# Metabolites in human kidney tissue adjacent to renal carcinoma, sampled intraoperatively (rows 1–193 of 386)

Biopsies of apparently normal kidney next to a clear cell renal cell carcinoma were taken during radical nephrectomy, before the renal artery was tied, so the tissue was still perfused. The patients were receiving a 13C-labelled glucose infusion. Polar metabolites were extracted with cold methanol/acetonitrile and measured by HILIC LC-MS.

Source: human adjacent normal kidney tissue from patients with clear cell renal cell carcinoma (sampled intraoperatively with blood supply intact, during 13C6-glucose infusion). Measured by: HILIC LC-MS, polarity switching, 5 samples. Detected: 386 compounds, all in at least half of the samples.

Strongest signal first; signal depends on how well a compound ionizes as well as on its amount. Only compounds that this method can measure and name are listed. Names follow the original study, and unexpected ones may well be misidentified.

CAR 2:0; Glycerophosphocholine; Betaine; Carnitine; Phosphocholine; Creatine; Creatinine; Palmitic acid; Citric acid; Proline; Choline; Adenosine; Lactic acid; N-Acetylaspartic acid; Stearic acid; Hexitol; Arginine; Malic acid; Inositol; Glutathione; Taurine; CAR 3:0.
Glutamic acid; Methylhistidine; Uric acid; Amoxicillin; Oleic acid; Hydroxybutyrylcarnitine; AMP; UDP-N-acetylglucosamine; Gluconic acid; CAR 4:0; SM with a 16:0 acyl chain; Proline betaine; Leucine; Phenylalanine; Arachidonic acid; Deoxycarnitine; Guanidoacetic acid; Glycerophosphoethanolamine; p-Cresol sulfate; Erythronic acid; Threonic acid; Phosphoethanolamine.
Linoleic acid; CAR 18:1; Hypoxanthine; Phenylacetylglutamine; Alanine; Lysine; Acetaminophen glucuronide; CAR 16:0; Hippuric acid; Pyroglutamic acid; Glutathione disulfide; Trigonelline; NAD+; N-Acetylneuraminic acid; Inosine; CAR 18:0; Isoleucine; N-Acetylthreonine; Glucose; beta-Citrylglutamic acid; Threonine; Tryptophan.
UDP-glucose; Aspartic acid; Lidocaine; ADP; N-Acetylarginine; Myristic acid; Glutamine; 1,5-Anhydroglucitol; Indole-3-acrylic acid; Norlidocaine; Dimethylarginine; PC 16:0_16:0; Laudanosine; Pantothenic acid; Glycerol 2-phosphate; IMP; 2-Furoic acid; Methionine; CAR 5:0; 1-Methylnicotinamide; Nicotinamide; gamma-Glutamylglutamic acid.
Ornithine; Glycerophosphoinositol; Tryptophan betaine; beta-Alanine; Citrulline; ATP; Succinic acid; Diethanolamine; N6,N6,N6-Trimethyllysine; N6-Methyllysine; Carnitinamide; Glycerol 3-phosphate; Succinylcarnitine; Uridine; Pseudouridine; CAR 6:0;DC; Hexose phosphate; 5'-Methylthioadenosine; 1-Methyladenosine; N-Acetylglutamic acid; Pentose phosphate; Glutarylcarnitine.
UMP; N-alpha-Acetyllysine; 2-Oxoglutaric acid; CAR 18:2; Aconitic acid; Imidazole lactic acid; Glucuronic acid; Thioproline; N-Methylproline; 2,2,6,6-Tetramethyl-4-piperidinol; Adenine; CAR 14:0; N-Acetylserine; Indoxyl sulfate; 3-Hydroxyhippuric acid; CAR 14:1; 4-Phenolsulfonic acid; Phenol sulfate; Carbamoyl phosphate; Fumaric acid; 2-Hydroxyglutaric acid; CAR 3:0;DC.
Valine; 1-Methyluric acid; Palmitoylethanolamide; Phosphocreatine; Ergothioneine; Tartaric acid; 2-Hydroxyhippuric acid; Homoarginine; CAR 6:0; Caprolactam; N-Acetylaspartylglutamic acid; S-Adenosylhomocysteine; Guanosine; Cytidine; UDP-glucuronic acid; N,N-Dimethylaniline; GMP; S-Adenosylmethionine; Ephedrine; 7-Methylguanine; Erucic acid; 3,4-Dihydroxybenzenesulfonic acid.
Dibutyl phthalate; Linolenic acid; Quinic acid; 3-Hydroxytrimethyllysine; 4-Hydroxyphenyllactic acid; Lumichrome; N-Methylglutamic acid; Serine; Metoclopramide; Acesulfame; Lauric acid; Ricinoleic acid; 4-Ethoxyethylbenzoate; Ophthalmic acid; 4-Dodecylbenzenesulfonic acid; Glycerol; Heptadecanoic acid; Tyrosine; N6-Acetyllysine; Guanidinosuccinic acid; N-Acetylhistidine; 5,6-Dimethylbenzimidazole.
Pentadecanoic acid; Ondansetron; Vanillylmandelic acid; CDP-ethanolamine; 4-Guanidinobutanoic acid; Asparagine; Decanamide; Orotidine; UDP; Ribonic acid; ADP-ribose; gamma-Glutamylcysteine; CAR 12:0; Sarcosine; 1-Aminocyclopropanecarboxylic acid; CAR 8:1; 4-Methyl-2-oxopentanoic acid.

Acetylcarnitine, glycerophosphocholine, betaine and carnitine lead the list; glycerophosphocholine and betaine are well-known renal osmolytes. Compounds the kidney clears from blood are also present, such as hippuric acid and p-cresol sulfate, together with perioperative drugs and drug conjugates like amoxicillin and acetaminophen glucuronide. These drugs reflect what the patients were given and are not endogenous.